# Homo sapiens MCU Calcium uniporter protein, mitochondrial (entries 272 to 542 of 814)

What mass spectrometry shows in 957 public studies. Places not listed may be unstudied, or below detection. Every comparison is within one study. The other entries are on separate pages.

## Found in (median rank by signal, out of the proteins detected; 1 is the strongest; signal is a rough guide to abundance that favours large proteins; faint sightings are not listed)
- A1847 cells [rank 1900 of 4400 (1 study)]
- MDA-MB-231-LM2 cells [rank 2200 of 5600 (1 study)]
- pluripotent stem cells [rank 2200 of 5600 (1 study)]
- AML cells [rank 2300 of 6000 (3 studies, 1500 to 4100)]
- skin fibroblasts [rank 1900 of 4100 (5 studies, 1400 to 2800)]
- NALM-6 cells [rank 2700 of 8100 (1 study)]
- parietal cortex [rank 1800 of 3700 (1 study)]
- dermal microvascular endothelial cells [rank 2400 of 6700 (2 studies, 1800 to 3000)]
- NUGC cells [rank 1400 of 2200 (1 study)]
- pericytes (Homo sapiens with Severe acute respiratory syndrome coronavirus 2) [rank 2400 of 6500 (1 study)]
- Hs 578T cells [rank 2300 of 5800 (1 study)]
- SaOS-2 cells [rank 2500 of 7000 (1 study)]
- A673 cells [rank 2400 of 6300 (1 study)]
- HepaRG cells [rank 1400 of 2400 (1 study)]
- 293T cells [rank 2600 of 7600 (1 study)]
- Caki-1 cells [rank 1700 of 3400 (1 study)]
- femoral artery [rank 1800 of 3600 (1 study)]
- MCF7 and T47D cells [rank 2600 of 7400 (1 study)]
- 293T cells (Homo sapiens with Severe acute respiratory syndrome coronavirus 2) [rank 2600 of 7600 (1 study)]
- cultured cancer cells [rank 2700 of 8300 (1 study)]
- Huh7 cells (Homo sapiens with SARS coronavirus) [rank 2400 of 6500 (1 study)]
- pancreatic β-like cell spheroids [rank 1500 of 2400 (1 study)]
- medulloblastoma tumor [rank 2700 of 8300 (1 study)]
- iPSC-derived retinal pigment epithelium [rank 2600 of 7600 (1 study)]
- prefrontal cortex [rank 2800 of 8500 (1 study)]
- U2OS cells [rank 2400 of 6500 (14 studies, middle half 1800 to 3200)]
- SCaBER cells [rank 2200 of 5400 (1 study)]
- cardiac fibroblasts [rank 1700 of 3200 (2 studies, 1600 to 1900)]
- HEK293A cells [rank 2000 of 4400 (1 study)]
- MO3.13 cells [rank 1700 of 3200 (1 study)]
- differentiated neurons [rank 1700 of 3200 (1 study)]
- podocytes [rank 1600 of 2900 (1 study)]
- DKFZ-BT66 cells [rank 2300 of 5700 (1 study)]
- UMRC-2 cells [rank 1500 of 2400 (1 study)]
- blood outgrowth endothelial cells [rank 2800 of 8300 (1 study)]
- liver endothelial cells [rank 2800 of 8400 (1 study)]
- NB1 cells [rank 2800 of 8300 (2 studies, 2500 to 3200)]
- iPSC-derived cardiac cells [rank 2600 of 6800 (1 study)]
- leukemic stem/progenitor cells [rank 2700 of 7800 (1 study)]
- thyroid gland [rank 2000 of 4100 (2 studies, 1800 to 2100)]
- MDA-MB-415 cells [rank 2000 of 4000 (1 study)]
- skull bone marrow [rank 2000 of 4300 (1 study)]
- patient-derived glioblastoma cells [rank 2000 of 4100 (1 study)]
- mature monocyte-derived dendritic cells (Homo sapiens with human herpesvirus 2) [rank 1900 of 3800 (1 study)]
- HEK293T cells (Homo sapiens with Severe acute respiratory syndrome coronavirus 2) [rank 2200 of 5200 (1 study)]
- Purkinje cells [rank 1800 of 3400 (1 study)]
- ECRF24 cells [rank 1800 of 3300 (1 study)]
- RT-112 cells [rank 1600 of 2600 (1 study)]
- A431 cells [rank 2800 of 7900 (3 studies, 2200 to 2900)]
- placenta barrier model [rank 2600 of 7000 (1 study)]
- OCI-AML3 cells [rank 2400 of 6000 (1 study)]
- KGN cells [rank 2000 of 4100 (3 studies, 1200 to 2000)]
- mobilized peripheral blood CD34+ cells [rank 2900 of 8300 (1 study)]
- HaCaT cells (Homo sapiens with Human alphaherpesvirus 1) [rank 2400 of 5800 (1 study)]
- Huh7 cells (Homo sapiens with MERS coronavirus) [rank 2600 of 6900 (1 study)]
- kidney [rank 2000 of 4200 (4 studies, 1600 to 3100)]
- embryoid bodies [rank 2700 of 7200 (1 study)]
- low-grade serous ovarian carcinoma cell lines [rank 2300 of 5500 (1 study)]
- liver spheroids [rank 2400 of 5900 (1 study)]
- HaCaT cells [rank 2400 of 5800 (5 studies, 680 to 2500)]
- LPS141 cells [rank 2600 of 6600 (1 study)]
- hippocampus [rank 2200 of 4800 (3 studies, 1600 to 2600)]
- myoblasts (Homo sapiens with Zika virus) [rank 1800 of 3300 (1 study)]
- BLM cells [rank 2800 of 7700 (1 study)]
- RMG-1 cells [rank 1600 of 2500 (1 study)]
- Tig120 fibroblasts [rank 1900 of 3500 (1 study)]
- LM2 cells [rank 2700 of 7400 (1 study)]
- LGG275 astrocytoma cells [rank 2300 of 5300 (1 study)]
- THP-1 macrophages (Homo sapiens with Vaccinia virus) [rank 2700 of 7200 (1 study)]
- HGEK-16 gingival keratinocytes (Homo sapiens with Aggregatibacter actinomycetemcomitans) [rank 1900 of 3300 (1 study)]
- HepG2 cells [rank 2600 of 6700 (17 studies, middle half 2300 to 3400)]
- MRC-5 cells [rank 2500 of 5900 (1 study)]
- NCI-H292 cells [rank 2500 of 6000 (1 study)]
- Mono-Mac-6 cells [rank 2500 of 6000 (1 study)]
- bone marrow mesenchymal stem cells [rank 2400 of 5500 (2 studies, 1600 to 3200)]
- MRC-5 cells (Homo sapiens with Simian adenovirus Y25 with Severe acute respiratory syndrome coronavirus 2) [rank 2500 of 5900 (1 study)]
- paraganglioma [rank 1900 of 3500 (1 study)]
- SUM159PT cells [rank 2400 of 5600 (3 studies, 2100 to 3400)]
- DKFZ-BT40 cells [rank 2400 of 5600 (1 study)]
- MDA-MB-231 cells [rank 2300 of 5100 (21 studies, middle half 2000 to 2600)]
- lung microvascular endothelial cells [rank 2200 of 4600 (1 study)]
- fibroblasts [rank 2500 of 5700 (6 studies, 1100 to 3700)]
- iPSC-derived neurons [rank 2700 of 6800 (6 studies, 1500 to 4500)]
- AC16 cells [rank 2600 of 6500 (2 studies, 2300 to 2900)]
- temporal lobe [rank 2000 of 3800 (1 study)]
- cardiac endothelial cells [rank 3000 of 8400 (1 study)]
- SKM-1 cells [rank 2600 of 6000 (1 study)]
- NB4 cells [rank 2300 of 4900 (2 studies, 1600 to 3000)]
- pheochromocytoma cells [rank 2000 of 3600 (1 study)]
- premotor cortex [rank 2000 of 3700 (1 study)]
- ARPE-19 cells [rank 2700 of 6600 (2 studies)]
- trophoblast stem cells [rank 2400 of 5200 (2 studies, 2300 to 2500)]
- synovial membrane [rank 2800 of 7000 (1 study)]
- AsPC-1 cells [rank 2300 of 4600 (2 studies, 1400 to 3100)]
- OVCAR-8 cells [rank 2700 of 6300 (2 studies, 1700 to 3600)]
- acute myeloid leukemia cells [rank 2200 of 4300 (1 study)]
- HT-1080 cells [rank 2400 of 5000 (5 studies, 1100 to 2700)]
- HEK293 Flp-In cells [rank 3100 of 8400 (1 study)]
- teratoma [rank 2000 of 3400 (1 study)]
- MOLM-13 cells [rank 2600 of 5800 (3 studies, 1900 to 3100)]
- HGEK-16 gingival keratinocytes (Homo sapiens with Aggregatibacter aphrophilus with Aggregatibacter actinomycetemcomitans) [rank 1900 of 3300 (1 study)]
- HCT116 cells [rank 2600 of 6000 (23 studies, middle half 2200 to 3000)]
- skin [rank 2400 of 5200 (3 studies, 2100 to 3400)]
- SCC-25 cells [rank 1900 of 3300 (1 study)]
- HPDE cells [rank 1700 of 2500 (1 study)]
- 22Rv1 cells [rank 2600 of 6000 (5 studies, 1000 to 4100)]
- CD8+ CAR-T cells [rank 2700 of 6400 (1 study)]
- HBLAK cells [rank 1700 of 2400 (1 study)]
- HL-60 cells [rank 2500 of 5300 (3 studies, 1100 to 3000)]
- adrenal gland [rank 2800 of 6900 (2 studies, 1600 to 4000)]
- TEX cells [rank 2800 of 6800 (1 study)]
- Huh7 cells (Homo sapiens with Severe acute respiratory syndrome coronavirus 2) [rank 2600 of 5900 (2 studies, 2400 to 2800)]
- olfactory bulb [rank 2000 of 3300 (1 study)]
- 1321N1 cells [rank 3500 of 11000 (1 study)]
- HFFF2 cells (Homo sapiens with Human betaherpesvirus 5) [rank 2800 of 6800 (1 study)]
- PNT1A cells [rank 2500 of 5300 (1 study)]
- pancreatic neuroendocrine neoplasm [rank 2900 of 7000 (1 study)]
- THP-1 cells (Homo sapiens with Mycobacterium marinum) [rank 1900 of 3100 (1 study)]
- N/TERT keratinocytes [rank 2300 of 4700 (1 study)]
- CHME3 cells [rank 2100 of 3800 (1 study)]
- epidermis [rank 1800 of 2600 (1 study)]
- SF188 cells [rank 1800 of 2800 (1 study)]
- fibroblasts (Homo sapiens with human cytomegalovirus) [rank 2800 of 6600 (1 study)]
- RD cells (Homo sapiens with Enterovirus A71) [rank 1700 of 2600 (1 study)]
- ME-1 cells [rank 2600 of 5800 (1 study)]
- gingival crevicular fluid (Homo sapiens with microbial community) [rank 1700 of 2500 (1 study)]
- MM6 cells [rank 2600 of 5900 (1 study)]
- OV81.2 cells [rank 2900 of 7200 (1 study)]
- DLD-1 cells [rank 3000 of 7800 (4 studies, 2200 to 3900)]
- PLB-985 cells [rank 2600 of 5900 (1 study)]
- HGEK-16 gingival keratinocytes (Homo sapiens with Aggregatibacter aphrophilus) [rank 2000 of 3300 (1 study)]
- RKO cells [rank 2900 of 7000 (5 studies, 2100 to 3600)]
- HGEK-16 gingival keratinocytes [rank 1900 of 3100 (1 study)]
- stem cell-derived islets [rank 2400 of 4700 (1 study)]
- 3D bone model [rank 2000 of 3300 (1 study)]
- HEK293 cells [rank 2900 of 7100 (32 studies, middle half 2300 to 3600)]
- kidney endothelial cells [rank 3200 of 8500 (1 study)]
- iPSC-derived cardiomyocytes [rank 2700 of 6200 (5 studies, 1600 to 4100)]
- EBC-1 cells [rank 2900 of 7100 (1 study)]
- LS1034 cells [rank 3100 of 7900 (1 study)]
- KURAMOCHI cells [rank 2500 of 5100 (1 study)]
- retinal pigment epithelium [rank 3000 of 7100 (1 study)]
- Panc-1 cells [rank 2800 of 6600 (5 studies, 780 to 4200)]
- ES-2 cells [rank 2400 of 4800 (1 study)]
- cytotrophoblast progenitor cells [rank 1900 of 2900 (1 study)]
- fibroblastic foci [rank 1800 of 2700 (1 study)]
- MV4-11 cells [rank 2900 of 6700 (5 studies, 2500 to 3100)]
- PL-21 cells [rank 2700 of 5700 (1 study)]
- OCI-AML2 cells [rank 2600 of 5200 (2 studies, 2500 to 2600)]
- 2102Ep cells [rank 2000 of 3200 (1 study)]
- T24 cells [rank 2700 of 5700 (3 studies, 1500 to 3300)]
- THP-1 cells [rank 2800 of 6100 (10 studies, middle half 2100 to 3000)]
- ML-2 cells [rank 2700 of 5800 (1 study)]
- substantia nigra [rank 2500 of 5000 (2 studies, 2200 to 2800)]
- Hep3B2.1-7 cells [rank 2900 of 6600 (1 study)]
- ACHN cells [rank 2100 of 3400 (1 study)]
- monocyte-derived mature dendritic cells (Homo sapiens with Human alphaherpesvirus 2) [rank 2200 of 3900 (1 study)]
- 143B cells [rank 2400 of 4500 (1 study)]
- PC-3 cells [rank 3000 of 7200 (6 studies, 2200 to 3800)]
- LM3 cells [rank 2600 of 5300 (1 study)]
- mature monocyte-derived dendritic cells [rank 2200 of 3800 (1 study)]
- HSC-6 cells [rank 2100 of 3200 (1 study)]
- LS174T cells [rank 2800 of 6000 (1 study)]
- lentoid bodies [rank 3400 of 8700 (1 study)]
- lung endothelial cells [rank 3300 of 8500 (1 study)]
- U1 cells (Homo sapiens with Human immunodeficiency virus 1) [rank 2900 of 6400 (1 study)]
- umbilical vein endothelial cells [rank 2800 of 5900 (3 studies, 1100 to 4000)]
- HepAD38 cells [rank 2400 of 4400 (1 study)]
- brain endothelial cells [rank 3400 of 8500 (1 study)]
- B cells [rank 2600 of 4900 (2 studies, 2000 to 3100)]
- Kasumi-1 cells [rank 2600 of 5200 (2 studies, 2300 to 3000)]
- cancer-associated fibroblasts [rank 3000 of 6700 (2 studies, 1900 to 4100)]
- OKF6/TERT1 cells [rank 2400 of 4100 (1 study)]
- coronary artery smooth muscle cells [rank 2300 of 3800 (1 study)]
- SK-MEL-147 cells [rank 3300 of 8000 (1 study)]
- H1299 cells [rank 3200 of 7500 (2 studies, 3100 to 3300)]
- aortic endothelial cells [rank 3400 of 8600 (1 study)]
- pancreatic cancer cell lines [rank 2200 of 3500 (1 study)]
- brain microvascular endothelial cells [rank 2700 of 5100 (4 studies, 2100 to 2800)]
- HEK293T cells [rank 3100 of 7000 (20 studies, middle half 2800 to 4300)]
- NCI-H838 cells [rank 2100 of 3100 (1 study)]
- LNCaP AI cells [rank 3100 of 6700 (1 study)]
- mesenchymal stem cells [rank 2600 of 4800 (4 studies, 930 to 5200)]
- olfactory neuroepithelial cells [rank 2000 of 2900 (1 study)]
- HMy2.C1R cells [rank 3300 of 7700 (1 study)]
- T47D cells [rank 2800 of 5600 (3 studies, 1400 to 4100)]
- chronic lymphocytic leukemia cells [rank 2300 of 3600 (2 studies, 1900 to 2700)]
- memory T cells [rank 2800 of 5500 (1 study)]
- HLE-B3 cells [rank 2600 of 4600 (1 study)]
- HFF cells infected with parasites (Toxoplasma gondii with Homo sapiens) [rank 2400 of 4000 (1 study)]
- metastatic pancreatic ductal adenocarcinoma tumor [rank 3200 of 7000 (1 study)]
- monocyte-derived mature dendritic cells (Homo sapiens with Human alphaherpesvirus 1) [rank 2400 of 3900 (1 study)]
- myoblasts [rank 2200 of 3400 (1 study)]
- hepatocytes [rank 2700 of 5200 (2 studies, 2600 to 2900)]
- QBI-293 cells [rank 3200 of 7000 (1 study)]
- HT-29 cells [rank 3300 of 7500 (5 studies, 1700 to 3700)]
- SET-2 cells [rank 2900 of 5900 (1 study)]
- K562 cells [rank 3200 of 7000 (15 studies, middle half 2800 to 3400)]
- GAMG cells [rank 3200 of 7000 (2 studies)]
- embryonic stem cells [rank 3200 of 7200 (5 studies, 2600 to 4500)]
- cardiac organoids [rank 2800 of 5200 (2 studies, 2400 to 3100)]
- kidney cortex [rank 3000 of 6200 (1 study)]
- MCF7 cells [rank 3100 of 6500 (16 studies, middle half 2900 to 3600)]
- right atrial appendage [rank 2400 of 3900 (1 study)]
- fibroblasts (Homo sapiens with Human betaherpesvirus 5) [rank 3200 of 6900 (1 study)]
- osteosarcoma cells [rank 3200 of 7100 (1 study)]
- THP-1 macrophages [rank 2900 of 5600 (4 studies, 1200 to 3600)]
- placental villi (Homo sapiens with Zika virus) [rank 2200 of 3200 (1 study)]
- MEL202 R625G-DEG cells [rank 3400 of 7900 (1 study)]
- SK-MEL-28 cells [rank 4000 of 11000 (1 study)]
- EA.hy926 cells [rank 3400 of 7900 (2 studies, 3000 to 3900)]
- iPSC-derived midbrain dopaminergic neurons [rank 3200 of 6800 (2 studies, 2600 to 3800)]
- WPMY-1 cells [rank 2100 of 3100 (1 study)]
- cardiac microtissue [rank 2200 of 3300 (1 study)]
- exocrine pancreas [rank 3200 of 6700 (1 study)]
- bone marrow stromal stem cells [rank 2400 of 3700 (1 study)]
- D283 Med cells [rank 3800 of 9600 (1 study)]
- Ewing sarcoma cells [rank 3300 of 7300 (1 study)]
- VCaP cells [rank 3100 of 6300 (2 studies, 2900 to 3300)]
- NCI-H1650 cells [rank 2300 of 3300 (1 study)]
- RCC4 cells [rank 3100 of 6300 (1 study)]
- CuFi-5 cells [rank 2400 of 3700 (1 study)]
- pancreatic cancer cells [rank 3300 of 7000 (2 studies, 2500 to 4100)]
- hTERT RPE-1 cells [rank 3500 of 7800 (2 studies, 3100 to 3900)]
- rectal cancer [rank 2500 of 4000 (1 study)]
- SNU-C5 cells (Homo sapiens with Escherichia coli) [rank 3800 of 9100 (1 study)]
- T-REx-293 cells [rank 3700 of 8900 (1 study)]
- SNU-423 cells [rank 3200 of 6600 (1 study)]
- monocyte-derived mature dendritic cells [rank 2500 of 3900 (1 study)]
- iPSC-derived neuronal cells [rank 3500 of 7600 (1 study)]
- RPTEC/TERT1 cells [rank 2500 of 4000 (1 study)]
- HBEC3-KT cells [rank 2700 of 4600 (1 study)]
- peripheral blood leukocytes [rank 2600 of 4100 (1 study)]
- HFFF-TERT fibroblasts (Homo sapiens with Human betaherpesvirus 5) [rank 3400 of 7000 (2 studies, 3000 to 3700)]
- C-28/I2 cells [rank 2500 of 3800 (1 study)]
- urothelial tumoroids [rank 2500 of 3800 (1 study)]
- left ventricle [rank 3200 of 6200 (3 studies, 1700 to 3900)]
- iPSC-derived myoblasts [rank 3100 of 5700 (1 study)]
- iPSC-derived cardiomyocyte differentiation culture [rank 2700 of 4400 (1 study)]
- giant cell tumor of bone cells [rank 3400 of 7000 (1 study)]
- SCC13 cells [rank 2700 of 4400 (1 study)]
- SW1990 cells [rank 3400 of 7000 (1 study)]
- cortical organoids [rank 2900 of 4900 (3 studies, 2300 to 3000)]
- diffuse intrinsic pontine glioma cells [rank 2500 of 3800 (1 study)]
- aortic smooth muscle cells [rank 3000 of 5300 (1 study)]
- SNU-C5 cells [rank 3700 of 8000 (1 study)]
- U251 cells [rank 3000 of 5400 (3 studies, 2300 to 3200)]
- head and neck squamous cell carcinoma tumor [rank 4000 of 9200 (1 study)]
- COR-L24 cells [rank 3800 of 8500 (1 study)]
- interventricular septum [rank 3100 of 5400 (1 study)]
- naive T cells [rank 3100 of 5400 (1 study)]
- neuroblastoma cells [rank 2600 of 3800 (1 study)]
- Flp-In T-REx 293 cells [rank 3800 of 8300 (1 study)]
- myocardium [rank 3300 of 6000 (1 study)]
- MKL-1 cells (Homo sapiens with Merkel cell polyomavirus) [rank 2600 of 3900 (1 study)]
- medulloblastoma [rank 3700 of 7700 (2 studies, 2700 to 4700)]
- U937 cells [rank 3200 of 5800 (5 studies, 2700 to 3400)]
- high-grade glioma [rank 2900 of 4600 (1 study)]
- fibroblasts (Homo sapiens with Murine respirovirus) [rank 3600 of 7300 (1 study)]
- HFFF-TERT fibroblasts (Homo sapiens with human cytomegalovirus) [rank 3200 of 5800 (1 study)]
- UT-7 cells [rank 3300 of 5900 (1 study)]
- frontal cortex [rank 2700 of 4100 (3 studies, 1700 to 4100)]
- trophectoderm-like cells [rank 4000 of 8600 (1 study)]
- AC16 cells (Homo sapiens with Severe acute respiratory syndrome coronavirus 2) [rank 2800 of 4400 (1 study)]
- T cells [rank 3100 of 5100 (3 studies, 2600 to 3200)]
- LNCaP cells [rank 3400 of 6300 (5 studies, 1200 to 3900)]
- VL-17A cells [rank 3300 of 6100 (1 study)]
- HAP1 cells [rank 3600 of 7100 (9 studies, middle half 3000 to 4000)]
- ovarian carcinoma [rank 2800 of 4400 (1 study)]
- kidney organoids [rank 2800 of 4200 (1 study)]
- dermal lymphatic endothelial cells [rank 2900 of 4600 (1 study)]